Plasma proteome of male Göttingen minipigs 3 days after 2.1 Gy total body irradiation

Male Göttingen minipigs received 2.1 Gy of whole-body gamma irradiation, a dose that damages the radiosensitive blood-forming bone marrow and lymphoid tissue. Plasma taken 3 days after exposure was compared with plasma from the same animals before irradiation. Albumin was reduced by ethanol precipitation before label-free LC-MS/MS.

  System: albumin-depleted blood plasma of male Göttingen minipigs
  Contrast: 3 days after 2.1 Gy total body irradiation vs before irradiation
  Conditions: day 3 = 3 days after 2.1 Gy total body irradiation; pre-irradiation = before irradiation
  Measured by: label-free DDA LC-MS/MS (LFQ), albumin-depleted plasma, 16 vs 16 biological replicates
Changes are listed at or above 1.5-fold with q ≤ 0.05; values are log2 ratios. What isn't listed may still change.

Of 134 proteins tested, 1 was higher and 1 lower in “day 3” than in “pre-irradiation”.

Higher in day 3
gene name,protein name,log2 ratio
APCS,Serum amyloid P-component,+0.6

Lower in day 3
id,protein,log2 ratio
A0A287ANX9,Ig-like domain-containing protein,-0.6

Very little changed at this time point. Serum amyloid P component, a pentraxin of the innate immune system, rose about 1.6-fold, and one immunoglobulin-like protein fell.